# Phosphorylase b kinase regulatory subunit (PHKB) in Sus scrofa

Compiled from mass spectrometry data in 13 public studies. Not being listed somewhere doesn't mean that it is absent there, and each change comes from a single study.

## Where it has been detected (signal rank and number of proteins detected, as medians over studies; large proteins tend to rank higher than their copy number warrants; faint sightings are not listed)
* skeletal muscle; #280 of 1900 (2 studies, 200 to 360)
* longissimus dorsi muscle; #940 of 5100 (1 study)
* skeletal muscle; #390 of 780 (1 study)
* heart left ventricle; #930 of 3500 (1 study)
* pituitary gland; #1300 of 6400 (1 study)
* liver; #1900 of 5600 (1 study)
* fermented sausage (Sus scrofa with Lactococcus lactis); #1200 of 1900 (1 study)
* caudate nucleus; #2100 of 5100 (1 study)
* endometrium; #2200 of 5100 (1 study)
* cerebral cortex; #2700 of 4600 (1 study)
* lung; #3300 of 6100 (1 study)
* pancreatic ductal organoids; #3900 of 8300 (1 study)
* pancreas; #4600 of 6900 (1 study)

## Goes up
* 6 months vs 0 months old, large-body Lijiang pigs [longissimus dorsi muscle of large-body Lijiang pigs]: 10x (n=3)
* 6 months vs 0 months old, small-body Lijiang pigs [longissimus dorsi muscle of small-body Lijiang pigs]: 10x (n=3)

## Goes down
* Duchenne muscular dystrophy model (DMD exon 52 deletion) vs wild type [skeletal muscle (tibialis cranialis) of 3.5-month-old pigs]: 3x (n=3)